Dbndd2, Dysbindin domain-containing protein 2, Mus musculus

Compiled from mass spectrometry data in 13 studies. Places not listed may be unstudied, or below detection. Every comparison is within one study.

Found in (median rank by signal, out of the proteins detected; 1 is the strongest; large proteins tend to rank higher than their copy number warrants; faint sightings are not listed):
brain | #3100 of 5800 (4 studies, 1700 to 4100)
hippocampus | #3500 of 6000 (3 studies, 2300 to 3600)
hypothalamus | #3700 of 6700 (2 studies, 2500 to 4800)

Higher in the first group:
4 weeks vs 1 week of age — brain of C57BL/6J mice — 3.4× (n=9)
CDAHFD vs regular chow — liver of mice — 1.7× (n=6)

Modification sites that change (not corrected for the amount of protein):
S117 phosphorylation (Q9CRD4): insulin (100 nM, 10 min) vs no insulin, in control cells — mouse 3T3-L1 adipocytes differentiated in culture — 12× higher (n=6)
S117 phosphorylation (Q9CRD4): insulin (100 nM, 10 min) vs no insulin, in chronic insulin-treated cells — mouse 3T3-L1 adipocytes differentiated in culture — 11× higher (n=4)
S117 phosphorylation (Q9CRD4): insulin (100 nM, 10 min) vs no insulin, in dexamethasone-treated cells — mouse 3T3-L1 adipocytes differentiated in culture — 5.3× higher (n=4)
S117 phosphorylation (Q9CRD4): insulin (100 nM, 10 min) vs no insulin, in TNF-treated cells — mouse 3T3-L1 adipocytes differentiated in culture — 13× higher (n=4); this study has 3 more such comparisons
S123 phosphorylation (Q9CRD4): insulin (100 nM, 10 min) vs no insulin, in control cells — mouse 3T3-L1 adipocytes differentiated in culture — 7.5× higher (n=6)
S142 phosphorylation (Q9CRD4): BVD-523 vs no inhibitor, Erk1 R84S, day 3 — mouse NIH3T3 cell clones stably expressing human Erk1 — 3.5× higher (n=3)